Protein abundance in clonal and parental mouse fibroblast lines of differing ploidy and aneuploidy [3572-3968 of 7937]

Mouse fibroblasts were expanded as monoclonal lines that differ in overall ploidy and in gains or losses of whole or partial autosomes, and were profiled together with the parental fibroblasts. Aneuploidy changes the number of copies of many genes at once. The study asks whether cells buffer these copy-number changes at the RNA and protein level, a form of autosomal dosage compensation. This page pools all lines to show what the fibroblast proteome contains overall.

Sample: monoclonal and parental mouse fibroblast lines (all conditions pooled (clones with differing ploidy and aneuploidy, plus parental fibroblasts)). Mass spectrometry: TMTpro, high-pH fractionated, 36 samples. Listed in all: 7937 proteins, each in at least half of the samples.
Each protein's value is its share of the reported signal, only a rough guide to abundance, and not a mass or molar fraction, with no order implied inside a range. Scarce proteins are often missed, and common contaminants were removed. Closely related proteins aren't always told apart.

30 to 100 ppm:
• A0A140GE27, Cytochrome b
• Abcb7, Iron-sulfur clusters transporter ABCB7, mitochondrial [Q61102]
• Abcc4, submitted name: ATP-binding cassette, sub-family C (CFTR/MRP), member 4 [B9EKC2]
• Abhd14b, Putative protein-lysine deacylase ABHD14B [E9QN99]
• Acbd5, Acyl-CoA-binding domain-containing protein 5 [Z4YM84]
• Acot13, Acyl-coenzyme A thioesterase 13 [Q9CQR4]
• Acp5, Tartrate-resistant acid phosphatase type 5 [Q05117]
• Adamtsl3, submitted name: ADAMTS-like 3 [G3UXC7]
• Agpat1, 1-acyl-sn-glycerol-3-phosphate acyltransferase [A0A0R4J263]
• Ahcyl2, submitted name: S-adenosylhomocysteine hydrolase-like 2 [F8WGT1]
• Ahdc1, Transcription factor Gibbin [Q6PAL7]
• Aifm2, Ferroptosis suppressor protein 1 [Q8BUE4]
• Akt1s1, Proline-rich AKT1 substrate 1 [Q9D1F4]
• Alad, Delta-aminolevulinic acid dehydratase [P10518]
• Aldh3b1, Aldehyde dehydrogenase family 3 member B1 [Q80VQ0]
• Ank, Progressive ankylosis protein homolog [Q8C438]
• Anln, Anillin [Q8K298]
• Aoc3, Amine oxidase [copper-containing] 3 [O70423]
• Apaf1, Apoptotic protease-activating factor 1 [Q5DU30]
• Apbb1ip, Amyloid beta A4 precursor protein-binding family B member 1-interacting protein [B1AYC9]
• Apip, Methylthioribulose-1-phosphate dehydratase [Q9WVQ5]
• Araf, Serine/threonine-protein kinase A-Raf [P04627]
• Arhgap17, Rho GTPase-activating protein 17 [Q3UIA2]
• Arhgef28, Rho guanine nucleotide exchange factor 28 [P97433]
• Armc8, Armadillo repeat-containing protein 8 [G3X920]
• Armcx2, Armadillo repeat-containing X-linked protein 2 [Q6A058]
• Armcx3, Armadillo repeat-containing X-linked protein 3 [Q8BHS6]
• Arpin, Arpin [Q9D0A3]
• Arxes1, Adipocyte-related X-chromosome expressed sequence 1 [C0HK79]
• Ascc1, Activating signal cointegrator 1 complex subunit 1 [Q9D8Z1]
• Ash2l, Set1/Ash2 histone methyltransferase complex subunit ASH2 [Q91X20]
• Aspn, submitted name: Aspn protein [A6H6K1]
• Atad2, submitted name: ATPase family, AAA domain containing 2 [G3X963]
• Ate1, Arginyl-tRNA--protein transferase 1 [A0A1L1SQ41]
• Atg5, Autophagy protein 5 [Q99J83]
• Atp6ap1, submitted name: MFLJ00383 protein [Q571E2]
• Atp9b, Phospholipid-transporting ATPase [D3YV00]
• Atrn, submitted name: Attractin [B9EIU3]
• Aven, Cell death regulator Aven [Q9D9K3]
• B4galnt1, submitted name: Beta-1,4-N-acetyl-galactosaminyl transferase 1 [A0A1Z4EAV4]
• B4galt1, Beta-1,4-galactosyltransferase 1 [P15535]
• Baz1a, Bromodomain adjacent to zinc finger domain protein 1A [O88379]
• Bckdhb, 2-oxoisovalerate dehydrogenase subunit beta, mitochondrial [Q6P3A8]
• Bckdk, Branched-chain alpha-ketoacid dehydrogenase kinase [O55028]
• Becn1, Beclin-1 [O88597]
• Bid, BH3-interacting domain death agonist [P70444]
• Bloc1s1, Biogenesis of lysosome-related organelles complex 1 subunit 1 [O55102]
• Bltp3b, Bridge-like lipid transfer protein family member 3B [A2RSJ4]
• Bmp1, Bone morphogenetic protein 1 [P98063]
• Brd1, Bromodomain-containing protein 1 [G5E8P1]
• Brpf1, submitted name: Bromodomain and PHD finger containing, 1 [A0A0N4SUT9]
• Btf3l4, Transcription factor BTF3 [Q78IG7]
• Carnmt1, Carnosine N-methyltransferase [Q80UY1]
• Ccn1, CCN family member 1 [P18406]
• Ccn2, CCN family member 2 [P29268]
• Ccnt1, Cyclin-T1 [Q9QWV9]
• Ccny, Cyclin-Y [Q8BGU5]
• Cd151, CD151 antigen [O35566]
• Cd34, Hematopoietic progenitor cell antigen CD34 [Q543B6]
• Cd9, CD9 antigen [P40240]
• Cdc26, Anaphase-promoting complex subunit CDC26 [Q99JP4]
• Cdc34, Ubiquitin-conjugating enzyme E2 R1 [Q8CFI2]
• Cdh11, Cadherin-11 [P55288]
• Cdipt, CDP-diacylglycerol--inositol 3-phosphatidyltransferase [Q8VDP6]
• Cdk2, Cyclin-dependent kinase 2 [P97377]
• Cdk4, Cyclin-dependent kinase 4 [P30285]
• Cdkn1b, Cyclin-dependent kinase inhibitor 1B [P46414]
• Cers5, Ceramide synthase 5 [Q9D6K9]
• Cggbp1, CGG triplet repeat-binding protein 1 [Q8BHG9]
• Chmp6, Charged multivesicular body protein 6 [P0C0A3]
• Chpf, Chondroitin sulfate synthase 2 [Q6IQX7]
• Chst12, Carbohydrate sulfotransferase 12 [Q99LL3]
• Chsy1, Chondroitin sulfate synthase 1 [Q6ZQ11]
• Cip2a, submitted name: Cell proliferation regulating inhibitor of protein phosphatase 2A [D3Z7B5]
• Cirbp, Cold-inducible RNA-binding protein [P60824]
• Cks1brt, Cyclin-dependent kinases regulatory subunit [Q3UNC9]
• Clcc1, Chloride channel CLIC-like protein 1 [A2AEM2]
• Cnnm3, Metal transporter CNNM3 [Q32NY4]
• Cnot10, CCR4-NOT transcription complex subunit 10 [Q8BH15]
• Cnot8, CCR4-NOT transcription complex subunit 8 [Q9D8X5]
• Commd9, COMM domain-containing protein 9 [Q8K2Q0]
• Crebbp, histone acetyltransferase [F8VPR5]
• Cth, Cystathionine gamma-lyase [Q8VCN5]
• Cthrc1, submitted name: Collagen triple helix repeat containing 1 [A2RRY6]
• Ctr9, RNA polymerase-associated protein CTR9 homolog [Q62018]
• Ctsf, submitted name: Cathepsin F [Q9ES93]
• Cwc27, Spliceosome-associated protein CWC27 homolog [Q3TKY6]
• D17H6S53E, submitted name: DNA segment, Chr 17, human D6S53E [B2RS43]
• D2hgdh, D-2-hydroxyglutarate dehydrogenase, mitochondrial [E9QN44]
• Dcaf1, DDB1- and CUL4-associated factor 1 [Q80TR8]
• Dcp1a, mRNA-decapping enzyme 1A [Q91YD3]
• Dctn6, Dynactin subunit 6 [Q9WUB4]
• Dcxr, L-xylulose reductase [Q91X52]
• Dda1, DET1- and DDB1-associated protein 1 [Q9D9Z5]
• Ddx51, ATP-dependent RNA helicase DDX51 [Q6P9R1]
• Decr2, Peroxisomal 2,4-dienoyl-CoA reductase [(3E)-enoyl-CoA-producing] [A0A494B909]
• Dhcr7, 7-dehydrocholesterol reductase [A0A140LIT2]
• Dhrs13, Dehydrogenase/reductase SDR family member 13 [Q5SS80]
• Dip2c, submitted name: Disco interacting protein 2 homolog C [E9PWR4]
• Dlg5, Disks large homolog 5 [E9Q9R9]
• Dnmbp, Dynamin-binding protein [A0A0R4J055]
• Dohh, Deoxyhypusine hydroxylase [Q99LN9]
• Dpf2, submitted name: Double PHD fingers 2 [D3Z5N6]
• Dr1, Protein Dr1 [Q3UMQ2]
• Dusp3, Dual specificity protein phosphatase [B1AQF4]
• Dym, Dymeclin [Q8CHY3]
• Echdc1, Ethylmalonyl-CoA decarboxylase [Q9D9V3]
• Echdc2, Enoyl-CoA hydratase domain-containing protein 2, mitochondrial [Q3TLP5]
• Edc3, Enhancer of mRNA-decapping protein 3 [Q8K2D3]
• Eed, submitted name: Embryonic ectoderm development [A0A5F8MPX8]
• Elovl1, Elongation of very long chain fatty acids protein 1 [Q548M4]
• Emc10, ER membrane protein complex subunit 10 [A0A0X1KG67]
• Enpp4, Bis(5'-adenosyl)-triphosphatase enpp4 [Q8BTJ4]
• Epha3, receptor protein-tyrosine kinase [Q8BRB1]
• Erbb2, Receptor tyrosine-protein kinase erbB-2 [P70424]
• Ercc3, General transcription and DNA repair factor IIH helicase/translocase subunit XPB [P49135]
• Ercc6l, DNA excision repair protein ERCC-6-like [Q8BHK9]
• Evc2, Limbin [Q8K1G2]
• Exog, Nuclease EXOG, mitochondrial [Q8C163]
• Exosc4, Exosome complex component RRP41 [Q921I9]
• Exosc6, Exosome complex component MTR3 [Q8BTW3]
• Exosc9, Exosome complex component RRP45 [Q9JHI7]
• Fah, Fumarylacetoacetase [P35505]
• Fam177a1, Protein FAM177A1 [Q8BR63]
• Fam50a, Protein FAM50A [Q9WV03]
• Fbn2, Fibrillin-2 [Q61555]
• Fbxo30, F-box only protein 30 [Q8BJL1]
• Fdft1, Squalene synthase [A0A571BEK9]
• Frmd8, FERM domain-containing protein 8 [Q3UFK8]
• Fv4, Retrovirus-related Env polyprotein from Fv-4 locus [P11370]
• Fzd7, submitted name: Fzd7 protein [Q810L8]
• Gabpa, GA-binding protein alpha chain [Q00422]
• Gatd1, Glutamine amidotransferase-like class 1 domain-containing protein 1 [Q8BFQ8]
• Gfm2, Ribosome-releasing factor 2, mitochondrial [Q8R2Q4]
• Gfus, GDP-L-fucose synthase [A0A2R8VI39]
• Gga2, ADP-ribosylation factor-binding protein GGA2 [Q3TVV9]
• Ggt5, Glutathione hydrolase 5 proenzyme [Q9Z2A9]
• Gla, Alpha-galactosidase [Q3TLY5]
• Glrx, Glutaredoxin-1 [Q9QUH0]
• Gm20509, submitted name: Predicted gene 20509 [G3UZF1]
• Gnao1, Guanine nucleotide-binding protein G(o) subunit alpha [P18872]
• Gne, submitted name: Glucosamine (UDP-N-acetyl)-2-epimerase/N-acetylmannosamine kinase [Q3UW64]
• Gng2, Guanine nucleotide-binding protein G(I)/G(S)/G(O) subunit gamma-2 [P63213]
• Golt1b, Vesicle transport protein GOT1B [Q9CR60]
• Gorasp1, PDZ GRASP-type domain-containing protein [Q3TCN5]
• Gpr107, submitted name: G protein-coupled receptor 107 [Q148Z6]
• Gpsm1, G-protein-signaling modulator 1 [Q6IR34]
• Gtf3c2, submitted name: General transcription factor IIIC, polypeptide 2, beta [D3Z7I0]
• Gtf3c4, submitted name: General transcription factor IIIC, polypeptide 4 [Q501L4]
• Gtf3c5, General transcription factor 3C polypeptide 5 [Q8R2T8]
• Gxylt2, Glucoside xylosyltransferase 2 [Q810K9]
• H2-K1, H-2 class I histocompatibility antigen, K-B alpha chain [P01901]
• Hagh, Hydroxyacylglutathione hydrolase, mitochondrial [G5E8T9]
• Hdac7, Histone deacetylase [E9PX62]
• Hebp2, Heme-binding protein 2 [Q9WU63]
• Herpud1, Ubiquitin-like domain-containing protein [Q3TMN9]
• Hint2, submitted name: Histidine triad nucleotide binding protein 2 [Q5M9J2]
• Hip1r, submitted name: MKIAA0655 protein [Q6ZQ77]
• Hmg20a, High mobility group protein 20A [Q9DC33]
• Homer3, Homer protein homolog 3 [Q99JP6]
• Hs1bp3, HCLS1-binding protein 3 [Q3TC93]
• Hsbp1, Heat shock factor-binding protein 1 [Q9CQZ1]
• Impdh1, Inosine-5'-monophosphate dehydrogenase [F7DEU6]
• Inpp1, Inositol polyphosphate 1-phosphatase [P49442]
• Ints10, Integrator complex subunit 10 [A0A0R4J0V1]
• Irf2bpl, Probable E3 ubiquitin-protein ligase IRF2BPL [Q8K3X4]
• Isoc1, Isochorismatase domain-containing protein 1 [Q91V64]
• Itsn2, submitted name: Intersectin 2 [B2RR82]
• Kdelr3, ER lumen protein-retaining receptor 3 [Q8R1L4]
• Kdm3b, Lysine-specific demethylase 3B [Q6ZPY7]
• Kdsr, 3-ketodihydrosphingosine reductase [Q6GV12]
• Kiaa2013, Uncharacterized protein KIAA2013 [Q91X21]
• Kif11, Kinesin-like protein KIF11 [Q6P9P6]
• Kif1b, submitted name: Kinesin family member 1B [A0A5F8MPF0]
• Kifap3, Kinesin-associated protein 3 [P70188]
• Klc4, Kinesin light chain 4 [Q9DBS5]
• Klhl22, Kelch-like protein 22 [Q99JN2]
• L2hgdh, L-2-hydroxyglutarate dehydrogenase, mitochondrial [Q91YP0]
• Lancl1, Glutathione S-transferase LANCL1 [O89112]
• Layn, Layilin [Q8C351]
• Lias, Lipoyl synthase, mitochondrial [Q8CCZ4]
• Limd2, LIM domain-containing protein 2 [Q8BGB5]
• Llph, Protein LLP homolog [Q9D945]
• Loxl3, Lysyl oxidase homolog 3 [Q9Z175]
• Lpgat1, Phospholipid/glycerol acyltransferase domain-containing protein [Q3UZK0]
• Lrrk2, Leucine-rich repeat serine/threonine-protein kinase 2 [Q5S006]
• Lsm12, Protein LSM12 [Q9D0R8]
• Lsm5, submitted name: LSM5 homolog, U6 small nuclear RNA and mRNA degradation associated [H3BKC5]
• Lsp1, submitted name: Lymphocyte specific 1 [A2A6J4]
• Man2a2, Alpha-mannosidase 2x [Q8BRK9]
• Mapre2, Microtubule-associated protein RP/EB family member 2 [E9Q6X0]
• Mbd2, Methyl-CpG-binding domain protein 2 [Q9Z2E1]
• Mboat7, Membrane-bound acylglycerophosphatidylinositol O-acyltransferase MBOAT7 [Q8CHK3]
• Mcc, submitted name: Mutated in colorectal cancers [E9PWI3]
• Mcl1, Induced myeloid leukemia cell differentiation protein Mcl-1 homolog [P97287]
• Mcrip1, Mapk-regulated corepressor-interacting protein 1 [Q3UGS4]
• Med14, Mediator of RNA polymerase II transcription subunit 14 [A2ABV5]
• Mepce, 7SK snRNA methylphosphate capping enzyme [Q8K3A9]
• Mff, Mitochondrial fission factor [A0A1S6GWG0]
• Mical2, [F-actin]-monooxygenase MICAL2 [Q8BML1]
• Mlycd, Malonyl-CoA decarboxylase, mitochondrial [Q99J39]
• Mpi, Mannose-6-phosphate isomerase [Q921Z9]
• Mrpl10, Large ribosomal subunit protein uL10m [Q3TBW2]
• Mrpl16, Large ribosomal subunit protein uL16m [Q99N93]
• Mrpl18, Large ribosomal subunit protein uL18m [Q9CQL5]
• Mrpl2, Large ribosomal subunit protein uL2m [Q9D773]
• Mrpl28, Large ribosomal subunit protein bL28m [Q9D1B9]
• Mrpl48, submitted name: Mitochondrial ribosomal protein L48 [E9QPQ8]
• Mrpl49, Large ribosomal subunit protein mL49 [Q9CQ40]
• Mrpl55, Large ribosomal subunit protein mL55 [Q9CZ83]
• Mrpl57, Large ribosomal subunit protein mL63 [Q9CQF8]
• Mtmr2, Phosphatidylinositol-3,5-bisphosphate 3-phosphatase MTMR2 [Q9Z2D1]
• Mtmr3, Phosphatidylinositol-3-phosphate phosphatase [B1ATD4]
• Mtmr9, Myotubularin phosphatase domain-containing protein [Q3U896]
• Mvd, Diphosphomevalonate decarboxylase [Q3UYC1]
• Mylk, Myosin light chain kinase, smooth muscle [B1B1A8]
• Nagpa, EGF-like domain-containing protein [Q3TWM3]
• Ncor1, submitted name: Nuclear receptor co-repressor 1 [Q5RIM6]
• ND4, NADH-ubiquinone oxidoreductase chain 4 [A0A075DCI1]
• Ndufaf5, Arginine-hydroxylase NDUFAF5, mitochondrial [A2APY7]
• Ndufb9, NADH dehydrogenase [ubiquinone] 1 beta subcomplex subunit 9 [Q9CQJ8]
• Necap2, NECAP PHear domain-containing protein [Q3TBZ6]
• Nf2, Merlin [P46662]
• Nhp2, H/ACA ribonucleoprotein complex subunit 2 [Q9CRB2]
• Nipsnap1, Protein NipSnap homolog 1 [O55125]
• Nkrf, submitted name: NF-kappaB repressing factor [A0A668KL68]
• Nle1, Notchless protein homolog 1 [Q8VEJ4]
• Nmd3, 60S ribosomal export protein NMD3 [Q99L48]
• Noa1, Nitric oxide-associated protein 1 [Q9JJG9]
• Nol7, submitted name: Nol7 protein [A1L3B6]
• Nom1, Nucleolar MIF4G domain-containing protein 1 [Q3UFM5]
• Nop9, Nucleolar protein 9 [Q3U480]
• Nosip, Nitric oxide synthase-interacting protein [Q9D6T0]
• Npr2, Atrial natriuretic peptide receptor 2 [Q6VVW5]
• Nubp1, Cytosolic Fe-S cluster assembly factor NUBP1 [Q9R060]
• Nudt16, U8 snoRNA-decapping enzyme [Q6P3D0]
• Nudt16l1, Tudor-interacting repair regulator protein [Q8VHN8]
• Nudt2, Bis(5'-nucleosyl)-tetraphosphatase [asymmetrical] [P56380]
• Ogdhl, oxoglutarate dehydrogenase (succinyl-transferring) [E9Q7L0]
• Ogn, Mimecan [Q543C5]
• Opa3, Optic atrophy 3 protein homolog [Q505D7]
• Otud6b, ubiquitinyl hydrolase 1 [A0A0A0MQF5]
• Oxsm, 3-oxoacyl-[acyl-carrier-protein] synthase, mitochondrial [Q148P2]
• Papola, polynucleotide adenylyltransferase [Q3V141]
• Parp12, Protein mono-ADP-ribosyltransferase PARP12 [Q3U0S1]
• Paxbp1, GCF C-terminal domain-containing protein [A0A1S6GWK5]
• Pcid2, PCI domain-containing protein 2 [Q8BFV2]
• Pgap1, GPI inositol-deacylase [Q3UUQ7]
• Phactr4, Phosphatase and actin regulator 4 [Q501J7]
• Phf14, PHD finger protein 14 [Q9D4H9]
• Phf2, Lysine-specific demethylase PHF2 [Q9WTU0]
• Phf6, PHD finger protein 6 [Q9D4J7]
• Phlda3, Pleckstrin homology-like domain family A member 3 [Q9WV95]
• Pi4kb, Phosphatidylinositol 4-kinase beta [E9Q8A3]
• Pigu, submitted name: Phosphatidylinositol glycan anchor biosynthesis, class U [Q3TAA8]
• Pisd, Phosphatidylserine decarboxylase proenzyme, mitochondrial [Q3TRI5]
• Pitpnm1, Membrane-associated phosphatidylinositol transfer protein 1 [O35954]
• Plp2, Proteolipid protein 2 [Q58E29]
• Plscr1, Phospholipid scramblase 1 [Q9JJ00]
• Pnpla6, Patatin-like phospholipase domain-containing protein 6 [Q3TRM4]
• Polr2c, DNA-directed RNA polymerase II subunit RPB3 [P97760]
• Polr2j, DNA-directed RNA polymerase II subunit RPB11 [O08740]
• Ppil3, Peptidyl-prolyl cis-trans isomerase-like 3 [Q9D6L8]
• Ppil4, Peptidyl-prolyl cis-trans isomerase-like 4 [Q9CXG3]
• Ppp1r14b, Protein phosphatase 1 regulatory subunit 14B [Q62084]
• Ppp1r8, Nuclear inhibitor of protein phosphatase 1 [Q8R3G1]
• Ppp2r5c, Serine/threonine-protein phosphatase 2A 56 kDa regulatory subunit gamma isoform [Q60996]
• Ppp4r2, submitted name: Protein phosphatase 4, regulatory subunit 2 [A0A0R4J0U2]
• Prmt3, Protein arginine N-methyltransferase 3 [Q922H1]
• Prrx1, Paired mesoderm homeobox protein 1 [P63013]
• Psen1, Presenilin-1 [P49769]
• Psmd9, 26S proteasome non-ATPase regulatory subunit 9 [Q3THC1]
• Ptpn14, Tyrosine-protein phosphatase non-receptor type 14 [Q62130]
• Q91V76, Ester hydrolase C11orf54 homolog
• QNG1, Queuosine 5'-phosphate N-glycosylase/hydrolase [G3X8U3]
• Rab33b, Ras-related protein Rab-33B [Q3TQ93]
• Rab39b, submitted name: Rab39B [Q0PD14]
• Rab3d, Ras-related protein Rab-3D [P35276]
• Rabac1, Prenylated Rab acceptor protein 1 [Q9Z0S9]
• Raf1, RAF proto-oncogene serine/threonine-protein kinase [Q99N57]
• Ranbp10, Ran-binding protein 10 [Q6VN19]
• Rbbp9, Serine hydrolase RBBP9 [O88851]
• Rbm19, Probable RNA-binding protein 19 [Q8R3C6]
• Rbm7, submitted name: RNA binding motif protein 7 [Q14A95]
• Rbsn, Rabenosyn-5 [Q80Y56]
• Rbx1, E3 ubiquitin-protein ligase RBX1 [P62878]
• Rftn2, Raftlin-2 [Q8CHX7]
• Rhot2, Mitochondrial Rho GTPase 2 [Q8JZN7]
• Riok1, Serine/threonine-protein kinase RIO1 [Q922Q2]
• Riok3, Serine/threonine-protein kinase RIO3 [Q3TJT2]
• Riox1, Ribosomal oxygenase 1 [Q9JJF3]
• Rmc1, submitted name: Uncharacterized protein [Q3TWH4]
• Rmdn1, Regulator of microtubule dynamics protein 1 [Q9DCV4]
• Rnf2, E3 ubiquitin-protein ligase RING2 [Q9CQJ4]
• Rpa2, Replication protein A 32 kDa subunit [Q62193]
• Rpap1, RNA polymerase II-associated protein 1 [Q80TE0]
• Rpl39, Large ribosomal subunit protein eL39 [P62892]
• Rpp25l, Ribonuclease P protein subunit p25-like protein [Q99JH1]
• Rpp30, Ribonuclease P protein subunit p30 [O88796]
• Rprd2, Regulation of nuclear pre-mRNA domain-containing protein 2 [Q6NXI6]
• Rufy1, RUN and FYVE domain-containing protein 1 [Q8BIJ7]
• Rusf1, submitted name: RUS family member 1 [A0A0R4J0B5]
• Rwdd4, RWD domain-containing protein 4 [Q9CPR1]
• Samd4a, Protein Smaug homolog 1 [Q8CBY1]
• Samd4b, submitted name: Sterile alpha motif domain containing 4B [G5E8A7]
• Sar1b, GTP-binding protein SAR1b [Q3U281]
• Scaf1, Splicing factor, arginine/serine-rich 19 [Q5U4C3]
• Sco2, Protein SCO2 homolog, mitochondrial [Q8VCL2]
• Scrn1, Secernin-1 [Q9CZC8]
• Scyl2, SCY1-like protein 2 [Q8CFE4]
• Sdf2l1, Stromal cell-derived factor 2-like protein 1 [Q9ESP1]
• Selenon, Selenoprotein N [D3Z2R5]
• Septin6, Septin-6 [Q9R1T4]
• Serf2, Small EDRK-rich factor 2 [P84102]
• Serinc1, Serine incorporator 1 [A9CLV6]
• Serpina3g, Serine protease inhibitor A3G [Q5I2A0]
• Serpinb9, submitted name: SPI6 [O08797]
• Sfr1, Swi5-dependent recombination DNA repair protein 1 homolog [Q8BP27]
• Sgcb, Beta-sarcoglycan [P82349]
• Sh3d19, submitted name: SH3 domain protein D19 [A0A571BEF4]
• Sidt2, SID1 transmembrane family member 2 [Q8CIF6]
• Sirt2, NAD-dependent protein deacetylase sirtuin-2 [Q8VDQ8]
• Slc27a3, long-chain-fatty-acid--CoA ligase [G3X8Y7]
• Slc27a6, Long-chain fatty acid transport protein 6 [E9Q9W4]
• Slc44a1, Choline transporter-like protein [A2AMH4]
• Smad5, Mothers against decapentaplegic homolog 5 [P97454]
• Smdt1, Essential MCU regulator, mitochondrial [Q9DB10]
• Smndc1, Survival of motor neuron-related-splicing factor 30 [Q8BGT7]
• Smpd1, Sphingomyelin phosphodiesterase [Q04519]
• Smyd5, Protein-lysine N-trimethyltransferase SMYD5 [Q3TYX3]
• Snapin, SNARE-associated protein Snapin [Q9Z266]
• Snx30, Sorting nexin-30 [Q8CE50]
• Src, Proto-oncogene tyrosine-protein kinase Src [P05480]
• Srek1, Splicing regulatory glutamine/lysine-rich protein 1 [Q8BZX4]
• Srgap3, submitted name: SLIT-ROBO Rho GTPase activating protein 3 [F8VPQ4]
• Srp19, Signal recognition particle 19 kDa protein [Q9D104]
• Stbd1, Starch-binding domain-containing protein 1 [Q8C7E7]
• Steap1, Ferric oxidoreductase domain-containing protein [Q3UNB9]
• Stim2, submitted name: Stim2 protein [B2RQE3]
• Stx6, t-SNARE coiled-coil homology domain-containing protein [Q3TX70]
• Stxbp2, Syntaxin-binding protein 2 [Q548T0]
• Sugp1, SURP and G-patch domain-containing protein 1 [Q8CH02]
• Sumo2, Small ubiquitin-related modifier 2 [P61957]
• Surf1, SURF1-like protein [Q3U3J6]
• Swi5, DNA repair protein SWI5 homolog [A0A0A0MQ99]
• Syk, Tyrosine-protein kinase SYK [P48025]
• Synj2, phosphoinositide 5-phosphatase [F8WHD8]
• Tap1, ABC-type antigen peptide transporter [A0A068BER1]
• Tapt1, Transmembrane anterior posterior transformation protein 1 [Q4VBD2]
• Tbc1d10b, TBC1 domain family member 10B [Q8BHL3]
• Tbce, Tubulin-specific chaperone E [Q8CIV8]
• Tep1, Telomerase protein component 1 [P97499]
• Tfcp2, submitted name: Transcription factor CP2 [A0A2R8VKI7]
• Tgfbr2, TGF-beta receptor type-2 [Q543C0]
• Tgoln1, Trans-Golgi network integral membrane protein 1 [Q62313]
• Thada, tRNA (32-2'-O)-methyltransferase regulator THADA [A8C756]
• Thumpd3, tRNA (guanine(6)-N(2))-methyltransferase THUMP3 [P97770]
• Tia1, RRM domain-containing protein [Q564E7]
• Timm17b, Mitochondrial import inner membrane translocase subunit TIM17 [Q3UBR8]
• Tmbim6, Bax inhibitor 1 [Q9D2C7]
• Tmem11, Transmembrane protein 11, mitochondrial [Q8BK08]
• Tmem245, submitted name: Transmembrane protein 245 [D3YWD3]
• Tmem30a, Cell cycle control protein 50A [Q8VEK0]
• Tmsb10, Thymosin beta [A6H6H4]
• Tmtc4, Protein O-mannosyl-transferase TMTC4 [Q8BG19]
• Tnrc6b, Trinucleotide repeat-containing gene 6B protein [Q8BKI2]
• Toe1, Target of EGR1 protein 1 [Q9D2E2]
• Trappc11, Trafficking protein particle complex subunit 11 [B2RXC1]
• Trappc4, Trafficking protein particle complex subunit 4 [Q9ES56]
• Trmt1l, TRMT1-like protein [A0A0R4J0U8]
• Trmt6, tRNA (adenine(58)-N(1))-methyltransferase non-catalytic subunit TRM6 [Q8CE96]
• Ttc13, submitted name: Tetratricopeptide repeat domain 13 [A0A1L1SSC7]
• Tusc3, submitted name: Tumor suppressor candidate 3 [A0A7N9VR83]
• Txnl4a, Thioredoxin-like protein 4A [P83877]
• Ubl4a, Ubiquitin-like protein 4A [Q684Q9]
• Ubtd2, Ubiquitin domain-containing protein 2 [Q6PGH0]
• Ufm1, Ubiquitin-fold modifier 1 [P61961]
• Uhrf2, E3 ubiquitin-protein ligase UHRF2 [Q7TMI3]
• Uqcc1, Ubiquinol-cytochrome c reductase complex assembly factor 1 [Q9CWU6]
• Uqcr10, Complex III subunit 9 [Q5NCJ9]
• Usp25, ubiquitinyl hydrolase 1 [A0A5F8MPP4]
• Usp34, ubiquitinyl hydrolase 1 [F6WJB7]
• Virma, submitted name: Vir like m6A methyltransferase associated [E9PZY8]
• Vrk2, Serine/threonine-protein kinase VRK2 [Q8BN21]
• Wdfy3, submitted name: WD repeat and FYVE domain containing 3 [G3UYW1]
• Wdr37, WD repeat-containing protein 37 [Q3UK24]
• Wdr4, submitted name: WD repeat domain 4 [E9Q156]
• Wdr77, Methylosome protein WDR77 [Q99J09]
• Wdr81, submitted name: WD repeat domain 81 [K4DI77]
• Wiz, submitted name: Widely-interspaced zinc finger motifs [F6ZBR8]
• Wtap, Pre-mRNA-splicing regulator WTAP [E0CYH0]
• Xpnpep3, Xaa-Pro aminopeptidase 3 [B7ZMP1]
• Zbed5, submitted name: Coiled-coil-helix-coiled-coil-helix domain containing 2-like [B2RPU8]
• Zbtb8os, Protein archease [Q505B7]
• Zcchc8, Zinc finger CCHC domain-containing protein 8 [Q9CYA6]
• Zdhhc17, Palmitoyltransferase ZDHHC17 [Q80TN5]
• Zmym4, Zinc finger MYM-type protein 4 [A2A791]